Effect of growth at 37 °C versus 25 °C on the proteome of a Yersinia entomophaga lysis cassette mutant (rows 1–293 of 881)

Yersinia entomophaga makes its Tc toxin at 25 °C but not at 37 °C and releases it through a phage-like lysis cassette. A mutant lacking the lysis cassette genes holA, pepB, rz and part of rz1 retains the toxin inside the cells. The mutant was grown in LB broth at 25 °C or 37 °C, and whole-cell lysates were compared by label-free data-independent acquisition mass spectrometry, with 25 °C as the reference.

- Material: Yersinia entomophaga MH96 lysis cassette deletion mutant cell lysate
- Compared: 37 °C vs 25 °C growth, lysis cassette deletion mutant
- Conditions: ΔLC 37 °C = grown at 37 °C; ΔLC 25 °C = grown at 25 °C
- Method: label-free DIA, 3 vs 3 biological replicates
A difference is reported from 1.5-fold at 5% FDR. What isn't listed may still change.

Of 2043 proteins compared, 409 were higher and 472 lower in “ΔLC 37 °C” than in “ΔLC 25 °C”.

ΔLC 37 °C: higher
- PL78_15620 [A0A3S6F4G0]  14-fold, q=9e-06
- PL78_16930 [A0A3S6F464]  12-fold, q=2e-06
- hdeB [A0A3S6F4D1]  11-fold, q=2e-05
- Yen6 (yen6) [B6A874]  10-fold, q=3e-05
- argC [A0A3S6EZH5]  8.7-fold, q=0.0004
- PL78_10860 [A0A3S6F1U7]  6.8-fold, q=0.002
- PL78_13305 [A0A3S6F297]  6.8-fold, q=2e-05
- PL78_16650 [A0A3S6F416]  6.6-fold, q=8e-06
- PL78_05245 [A0A3S6EXQ3]  6.3-fold, q=2e-05
- PL78_04360 [A0A3S6EX81]  6.2-fold, q=7e-06
- PL78_10845 [A0A3S6F0Q4]  6.1-fold, q=9e-06
- PL78_14280 [A0A3S6F2X2]  6.1-fold, q=0.02
- PL78_01885 [A0A3S6EWA6]  6.1-fold, q=7e-06
- PL78_17445 [A0A3S6F4I5]  5.7-fold, q=0.02
- PL78_10870 [A0A3S6F116]  5.7-fold, q=8e-05
- PL78_05755 [A0A3S6EY68]  5.7-fold, q=2e-05
- PL78_00575 [A0A3S6EV95]  5.6-fold, q=0.0005
- PL78_09840 [A0A3S6F055]  5.6-fold, q=2e-05
- PL78_13460 [A0A3S6F2C7]  5.5-fold, q=0.02
- mtfA [A0A3S6F4F3]  5.4-fold, q=0.0004
- PL78_01890 [A0A3S6EVS4]  5.2-fold, q=1e-05
- PL78_04655 [A0A3S6EZ05]  4.9-fold, q=8e-06
- lldD [A0A3S6F3A8]  4.9-fold, q=5e-05
- PL78_09650 [A0A3S6F061]  4.9-fold, q=0.0001
- PL78_11980 [A0A3S6F1D3]  4.8-fold, q=1e-05
- PL78_04660 [A0A3S6EXE3]  4.6-fold, q=0.0002
- PL78_02595 [A0A3S6EW71]  4.5-fold, q=0.0002
- PL78_13250 [A0A3S6F367]  4.5-fold, q=3e-05
- uxaC [A0A3S6F0F9]  4.5-fold, q=5e-05
- hmsH [A0A3S6EXE1]  4.5-fold, q=1e-05
- PL78_11040 [A0A3S6F2I6]  4.4-fold, q=2e-05
- PL78_05420 [A0A3S6EY51]  4.3-fold, q=1e-05
- PL78_11045 [A0A3S6F0U1]  4.1-fold, q=0.008
- bepA [A0A3S6F530]  4-fold, q=9e-06
- PL78_15910 [A0A3S6F3N1]  3.9-fold, q=4e-05
- PL78_10875 [A0A3S6F171]  3.8-fold, q=0.0007
- PL78_16575 [A0A3S6F493]  3.8-fold, q=7e-05
- PL78_14750 [A0A3S6F360]  3.8-fold, q=0.0001
- PL78_12015 [A0A3S6F1E0]  3.8-fold, q=3e-05
- PL78_15310 [A0A3S6F3B9]  3.7-fold, q=0.0004
- PL78_07585 [A0A3S6EYY2]  3.7-fold, q=0.007
- tatB [A0A3S6EYX1]  3.7-fold, q=0.01
- frsA [A0A3S6EYE8]  3.6-fold, q=2e-05
- gloB [A0A3S6EYL8]  3.6-fold, q=9e-05
- PL78_12520 [A0A3S6F227]  3.5-fold, q=1e-05
- PL78_14425 [A0A3S6F2W4]  3.4-fold, q=0.0003
- pflA [A0A3S6EW86]  3.4-fold, q=2e-05
- PL78_03675 [A0A3S6EYG4]  3.4-fold, q=3e-05
- PL78_08535 [A0A3S6EZJ8]  3.3-fold, q=0.002
- PL78_16125 [A0A3S6F3P8]  3.3-fold, q=0.007
- PL78_05630 [A0A3S6EXY3]  3.3-fold, q=0.0004
- PL78_18915 [A0A3S6F6E1]  3.3-fold, q=0.04
- PL78_16010 [A0A3S6F3Q3]  3.3-fold, q=3e-05
- PL78_10865 [A0A3S6F0V7]  3.2-fold, q=0.0001
- eco [A0A3S6F475]  3.2-fold, q=1e-05
- PL78_08195 [A0A3S6EZC1]  3.2-fold, q=0.0002
- tatC [A0A3S6EYR9]  3.1-fold, q=0.01
- PL78_13665 [A0A3S6F2F6]  3.1-fold, q=0.0009
- PL78_12615 [A0A3S6F1Z9]  3.1-fold, q=7e-05
- PL78_14360 [A0A3S6F2R8]  3.1-fold, q=0.0003
- PL78_05065 [A0A3S6EZ86]  3.1-fold, q=0.002
- PL78_02880 [A0A3S6EWE6]  3.1-fold, q=0.002
- PL78_01485 [A0A3S6EVK5]  3.1-fold, q=0.003
- galM [A0A3S6EW24]  3-fold, q=0.002
- PL78_06490 [A0A3S6EYV2]  3-fold, q=0.001
- PL78_15925 [A0A3S6F3Q8]  3-fold, q=0.007
- mtlD [A0A3S6F1Y1]  3-fold, q=0.0001
- PL78_14320 [A0A3S6F3R9]  3-fold, q=4e-05
- PL78_18650 [A0A3S6F516]  3-fold, q=0.0008
- PL78_05415 [A0A3S6EXT2]  3-fold, q=3e-05
- pgaB [A0A3S6EYN4]  3-fold, q=2e-05
- PL78_05785 [A0A3S6EY21]  3-fold, q=2e-05
- PL78_19125 [A0A3S6F5I6]  3-fold, q=0.0003
- dps [A0A3S6EW30]  2.9-fold, q=0.0009
- PL78_02330 [A0A3S6EW37]  2.9-fold, q=2e-05
- PL78_07280 [A0A3S6EYT1]  2.9-fold, q=0.0003
- PL78_19030 [A0A3S6F5R2]  2.9-fold, q=0.001
- PL78_14145 [A0A3S6F300]  2.9-fold, q=0.001
- PL78_02385 [A0A3S6EWB0]  2.9-fold, q=0.0003
- PL78_09560 [A0A3S6F054]  2.9-fold, q=1e-05
- PL78_18425 [A0A3S6F558]  2.9-fold, q=0.0003
- PL78_14920 [A0A3S6F357]  2.8-fold, q=3e-05
- bioD [A0A3S6EXQ0]  2.8-fold, q=0.0001
- PL78_14630 [A0A3S6F341]  2.8-fold, q=0.0001
- PL78_02675 [A0A3S6EXB9]  2.8-fold, q=0.0005
- PL78_15380 [A0A3S6F3K9]  2.8-fold, q=0.0006
- PL78_05285 [A0A3S6EXQ9]  2.8-fold, q=0.0002
- PL78_05740 [A0A3S6EY16]  2.8-fold, q=0.002
- dtd [A0A3S6EZ91]  2.8-fold, q=0.0005
- PL78_05490 [A0A3S6EXV0]  2.8-fold, q=3e-05
- PL78_01500 [A0A3S6EWN7]  2.7-fold, q=0.0003
- PL78_18585 [A0A3S6F523]  2.7-fold, q=0.0002
- PL78_18995 [A0A3S6F790]  2.7-fold, q=2e-05
- PL78_11785 [A0A3S6F1B4]  2.7-fold, q=6e-05
- PL78_18945 [A0A3S6F774]  2.7-fold, q=0.0007
- PL78_07275 [A0A3S6F0C1]  2.7-fold, q=0.003
- argH [A0A3S6F042]  2.7-fold, q=0.0002
- mraZ [A0A3S6F2W0]  2.7-fold, q=0.0003
- PL78_10815 [A0A3S6F0U5]  2.7-fold, q=0.01
- PL78_18530 [A0A3S6F5D1]  2.7-fold, q=0.002
- kduI [A0A3S6F5F9]  2.7-fold, q=0.0004
- PL78_10385 [A0A3S6F0X3]  2.7-fold, q=0.01
- uxuA [A0A3S6F4C3]  2.7-fold, q=0.0002
- PL78_05450 [A0A3S6EXU4]  2.7-fold, q=0.005
- PL78_10855 [A0A3S6F0V2]  2.7-fold, q=0.003
- PL78_01390 [A0A3S6EVH9]  2.6-fold, q=7e-05
- rihA [A0A3S6EVD5]  2.6-fold, q=5e-05
- dadA [A0A3S6EYF6]  2.6-fold, q=0.0003
- trkA [A0A3S6F2K3]  2.6-fold, q=0.0008
- recD [A0A3S6EZK0]  2.6-fold, q=0.001
- PL78_08225 [A0A3S6EZ98]  2.6-fold, q=0.02
- copA [A0A3S6EWV4]  2.6-fold, q=2e-05
- PL78_17755 [A0A3S6F4P4]  2.6-fold, q=0.0007
- PL78_16210 [A0A3S6F3V8]  2.6-fold, q=0.007
- PL78_03850 [A0A3S6EWZ2]  2.6-fold, q=0.002
- PL78_11085 [A0A3S6F1B9]  2.6-fold, q=4e-05
- cysB [A0A3S6EY13]  2.6-fold, q=3e-05
- PL78_10595 [A0A3S6F0K4]  2.5-fold, q=9e-05
- PL78_15835 [A0A3S6F3U8]  2.5-fold, q=0.03
- thiG [A0A3S6EYN6]  2.5-fold, q=0.04
- purE [A0A3S6EWW4]  2.5-fold, q=0.001
- PL78_08075 [A0A3S6EZL2]  2.5-fold, q=0.0001
- coaE [A0A3S6F2I0]  2.5-fold, q=0.002
- PL78_00535 [A0A3S6EUZ8]  2.5-fold, q=0.003
- PL78_00600 [A0A3S6EV17]  2.5-fold, q=0.008
- mscL [A0A3S6F0W5]  2.5-fold, q=0.0007
- PL78_05590 [A0A3S6EXX2]  2.5-fold, q=0.0006
- tdk [A0A3S6EXG6]  2.5-fold, q=0.002
- PL78_15590 [A0A3S6F3T7]  2.5-fold, q=0.006
- PL78_01765 [A0A3S6EVS0]  2.4-fold, q=0.003
- PL78_10215 [A0A3S6F0I1]  2.4-fold, q=0.001
- PL78_15595 [A0A3S6F4Z9]  2.4-fold, q=0.02

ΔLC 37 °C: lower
- PL78_03755 [A0A3S6EWW7]  210-fold, q=2e-05
- PL78_17005 [A0A3S6F452]  190-fold, q=2e-06
- PL78_03740 [A0A3S6EWX1]  110-fold, q=7e-06
- PL78_05310 [A0A3S6EXR6]  93-fold, q=2e-06
- PL78_03745 [A0A3S6EWV3]  85-fold, q=0.0004
- PL78_05495 [A0A3S6EYX4]  57-fold, q=0.001
- PL78_18090 [A0A3S6F4T1]  41-fold, q=2e-05
- rpmH [A0A3S6F1M7]  32-fold, q=2e-05
- PL78_03760 [A0A3S6EX30]  32-fold, q=3e-06
- PL78_03750 [A0A3S6EXX9]  29-fold, q=0.003
- leuO [A0A3S6F2J9]  29-fold, q=9e-05
- PL78_17740 [A0A3S6F4M5]  25-fold, q=4e-05
- rpmG [A0A3S6EZ99]  25-fold, q=3e-05
- PL78_05820 [A0A3S6EYD3]  22-fold, q=0.0006
- PL78_18240 [A0A3S6F4V8]  20-fold, q=1e-05
- PL78_09590 [A0A3S6F007]  20-fold, q=1e-05
- PL78_03770 [A0A3S6EWV9]  19-fold, q=2e-05
- PL78_11910 [A0A3S6F1Q8]  18-fold, q=7e-06
- PL78_16980 [A0A3S6F4D0]  18-fold, q=5e-06
- PL78_18575 [A0A3S6F586]  18-fold, q=0.0007
- PL78_03350 [A0A3S6EX43]  17-fold, q=3e-05
- rpmF [A0A3S6EWP7]  17-fold, q=7e-05
- add [A0A3S6EXN8]  17-fold, q=2e-05
- dld [A0A3S6EVR7]  16-fold, q=5e-05
- PL78_00635 [A0A3S6EV19]  16-fold, q=0.002
- PL78_09935 [A0A3S6F1V9]  15-fold, q=2e-05
- PL78_15995 [A0A3S6F412]  15-fold, q=1e-05
- PL78_18145 [A0A3S6F581]  15-fold, q=1e-05
- rpmB [A0A3S6EZG0]  14-fold, q=3e-05
- PL78_18785 [A0A3S6F569]  14-fold, q=9e-05
- rpmA [A0A3S6F2D7]  14-fold, q=7e-06
- hutH [A0A3S6F1K5]  14-fold, q=0.006
- rpmD [A0A3S6F133]  13-fold, q=5e-06
- crl [A0A3S6EYX0]  13-fold, q=3e-05
- PL78_07395 [A0A3S6EZY3]  13-fold, q=1e-05
- PL78_05340 [A0A3S6EYU6]  12-fold, q=0.0001
- rplB [A0A3S6F104]  12-fold, q=2e-06
- rpmC [A0A3S6F142]  11-fold, q=0.002
- PL78_17385 [A0A3S6F5G2]  11-fold, q=2e-05
- PL78_13425 [A0A3S6F260]  10-fold, q=0.0002
- rplT [A0A3S6EY96]  10-fold, q=0.0003
- PL78_04795 [A0A3S6EXN0]  10-fold, q=2e-06
- rplN [A0A3S6F0Y7]  9.3-fold, q=7e-06
- PL78_04270 [A0A3S6EX65]  9.3-fold, q=0.0008
- PL78_03875 [A0A3S6EXF0]  9.2-fold, q=3e-05
- PL78_17775 [A0A3S6F517]  9.2-fold, q=2e-05
- PL78_03765 [A0A3S6EXC9]  9.1-fold, q=4e-05
- PL78_01795 [A0A3S6EW65]  8.9-fold, q=0.006
- PL78_02600 [A0A3S6EWM4]  8.8-fold, q=3e-06
- rplV [A0A3S6F192]  8.7-fold, q=2e-06
- aphA [A0A3S6F5E3]  8.6-fold, q=0.0001
- trhO [A0A3S6EXJ0]  8.4-fold, q=0.0009
- rplQ [A0A3S6F126]  8.1-fold, q=5e-06
- rplO [A0A3S6F106]  8-fold, q=5e-06
- argD [A0A3S6EX25]  7.9-fold, q=4e-05
- PL78_15065 [A0A3S6F453]  7.9-fold, q=3e-05
- PL78_07415 [A0A3S6EYV1]  7.8-fold, q=0.004
- PL78_15020 [A0A3S6F375]  7.7-fold, q=2e-05
- PL78_16285 [A0A3S6F5C3]  7.6-fold, q=9e-06
- PL78_09600 [A0A3S6F052]  7.6-fold, q=3e-05
- rplU [A0A3S6F1Y2]  7.4-fold, q=2e-06
- PL78_15070 [A0A3S6F384]  7.4-fold, q=0.001
- astA [A0A3S6EY60]  7.1-fold, q=0.0006
- PL78_16965 [A0A3S6F495]  7-fold, q=8e-06
- rplS [A0A3S6F3Z5]  6.8-fold, q=9e-06
- PL78_04975 [A0A3S6EXL2]  6.8-fold, q=0.0003
- ansB [A0A3S6EXV7]  6.7-fold, q=2e-05
- PL78_01875 [A0A3S6EVU3]  6.7-fold, q=0.008
- cysI [A0A3S6F318]  6.7-fold, q=9e-06
- PL78_12165 [A0A3S6F1V7]  6.4-fold, q=2e-05
- PL78_18185 [A0A3S6F562]  6.2-fold, q=8e-05
- rpsS [A0A3S6F1E7]  6.1-fold, q=5e-06
- chiP [A0A3S6EVG4]  6.1-fold, q=9e-05
- rpsD [A0A3S6F1C7]  6-fold, q=2e-05
- ushA [A0A3S6EVN4]  6-fold, q=5e-06
- cysJ [A0A3S6F2Z1]  5.8-fold, q=0.0006
- PL78_17235 [A0A3S6F4I4]  5.7-fold, q=0.0001
- hutU [A0A3S6F2J7]  5.6-fold, q=2e-05
- PL78_16985 [A0A3S6F4H5]  5.3-fold, q=0.0002
- rplX [A0A3S6F2M3]  5.3-fold, q=1e-05
- PL78_16995 [A0A3S6F4K8]  5.2-fold, q=2e-05
- rplP [A0A3S6F230]  5.2-fold, q=7e-06
- PL78_18925 [A0A3S6F5F0]  5.2-fold, q=3e-05
- rplR [A0A3S6F135]  5.2-fold, q=0.01
- PL78_18125 [A0A3S6F4W6]  5.1-fold, q=0.002
- PL78_04970 [A0A3S6EXJ8]  5.1-fold, q=9e-06
- PL78_16190 [A0A3S6F3N6]  5.1-fold, q=1e-05
- rpsO [A0A3S6F2D4]  5-fold, q=1e-05
- PL78_04675 [A0A3S6EYG5]  5-fold, q=5e-05
- PL78_12895 [A0A3S6F211]  4.9-fold, q=0.003
- PL78_18375 [A0A3S6F513]  4.9-fold, q=1e-05
- PL78_02055 [A0A3S6EXJ4]  4.8-fold, q=4e-05
- rpsT [A0A3S6F2C4]  4.8-fold, q=2e-05
- gsk [A0A3S6EWA3]  4.8-fold, q=0.0003
- PL78_15610 [A0A3S6F3H8]  4.7-fold, q=4e-05
- PL78_15140 [A0A3S6F3J3]  4.7-fold, q=0.0004
- rpsM [A0A3S6F1D9]  4.7-fold, q=9e-06
- rpoS [A0A3S6F2X4]  4.6-fold, q=4e-05
- rplM [A0A3S6F259]  4.6-fold, q=7e-06
- rpsR [A0A3S6F1X0]  4.6-fold, q=8e-05
- rpsU [A0A3S6F0J4]  4.6-fold, q=0.0002
- PL78_08355 [A0A3S6F0G3]  4.6-fold, q=7e-06
- PL78_17000 [A0A3S6F5T6]  4.5-fold, q=4e-05
- PL78_01180 [A0A3S6EVM0]  4.5-fold, q=0.0002
- PL78_17210 [A0A3S6F491]  4.4-fold, q=0.002
- folA [A0A3S6F3Z7]  4.4-fold, q=7e-06
- cysD [A0A3S6F2S8]  4.4-fold, q=0.001
- PL78_02650 [A0A3S6EWN1]  4.4-fold, q=9e-06
- ibpA [A0A3S6F215]  4.3-fold, q=8e-05
- PL78_04980 [A0A3S6EXK0]  4.3-fold, q=7e-06
- PL78_04670 [A0A3S6EXD6]  4.3-fold, q=0.0001
- PL78_15400 [A0A3S6F391]  4.3-fold, q=0.0003
- PL78_17905 [A0A3S6F5T3]  4.3-fold, q=0.005
- cpxP [A0A3S6F071]  4.3-fold, q=0.0004
- PL78_04340 [A0A3S6EXN2]  4.2-fold, q=0.004
- PL78_03205 [A0A3S6EWZ3]  4.2-fold, q=5e-05
- PL78_15825 [A0A3S6F3N9]  4.2-fold, q=0.004
- PL78_02450 [A0A3S6EWJ3]  4.2-fold, q=0.0001
- ung [A0A3S6F4R9]  4.2-fold, q=0.0005
- PL78_17920 [A0A3S6F515]  4.1-fold, q=0.001
- rplE [A0A3S6F1F0]  4.1-fold, q=2e-05
- PL78_12240 [A0A3S6F1I4]  4.1-fold, q=0.001
- rplC [A0A3S6F100]  4.1-fold, q=9e-06
- cysH [A0A3S6F2Q1]  4-fold, q=0.0002
- sstT [A0A3S6F1I0]  4-fold, q=0.0002
- citD [A0A3S6F4P6]  3.9-fold, q=0.002
- rplF [A0A3S6F182]  3.9-fold, q=3e-05
- PL78_09625 [A0A3S6F026]  3.9-fold, q=0.0007
- PL78_07705 [A0A3S6EZ37]  3.9-fold, q=1e-05
- rpsG [A0A3S6F1F6]  3.8-fold, q=2e-05
- rplY [A0A3S6F4E0]  3.8-fold, q=9e-06
- PL78_04350 [A0A3S6EXK4]  3.8-fold, q=4e-05

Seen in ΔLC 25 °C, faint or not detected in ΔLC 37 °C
- PL78_05345 [A0A3S6EXS3]  3/3 replicates
- PL78_09595 [A0A3S6F043]  3/3 replicates
- PL78_00985 [A0A3S6EVS6]  3/3 replicates
- PL78_00905 [A0A3S6EV88]  3/3 replicates
- PL78_09580 [A0A3S6F0F6]  3/3 replicates
- PL78_09275 [A0A3S6F098]  3/3 replicates
- PL78_16120 [A0A3S6F3Z8]  3/3 replicates
- PL78_05875 [A0A3S6EZM3]  3/3 replicates
- PL78_17580 [A0A3S6F656]  3/3 replicates
- astB [A0A3S6EXA0]  3/3 replicates
- PL78_12140 [A0A3S6F1I3]  3/3 replicates
- PL78_03995 [A0A3S6EX12]  3/3 replicates
- PL78_15105 [A0A3S6F377]  3/3 replicates
- PL78_05085 [A0A3S6EYP7]  3/3 replicates
- PL78_16230 [A0A3S6F450]  3/3 replicates
- PL78_00935 [A0A3S6EVR6]  3/3 replicates
- fliM [A0A3S6F4N4]  3/3 replicates
- PL78_17965 [A0A3S6F4T2]  3/3 replicates
- PL78_17365 [A0A3S6F617]  3/3 replicates
- flgI [A0A3S6F5L0]  3/3 replicates
- PL78_14880 [A0A3S6F3A5]  3/3 replicates
- PL78_12470 [A0A3S6F217]  3/3 replicates
- PL78_06225 [A0A3S6EYQ1]  3/3 replicates
- PL78_18215 [A0A3S6F4X7]  3/3 replicates
- smg [A0A3S6F114]  3/3 replicates
- PL78_00960 [A0A3S6EV91]  3/3 replicates
- emrB [A0A3S6F345]  3/3 replicates
- PL78_16990 [A0A3S6F472]  3/3 replicates
- PL78_06520 [A0A3S6EYG6]  3/3 replicates

Among the proteins lower at 37 °C are the small ribosomal proteins encoded by rpmH, rpmG, rpmF and rpmB, the regulator LeuO (about 29-fold) and the enzymes Dld and Add. HdeB, ArgC, LldD, UxaC and Yen6 are higher at 37 °C. Many changed proteins are identified only by locus tag because the species' proteome is sparsely annotated.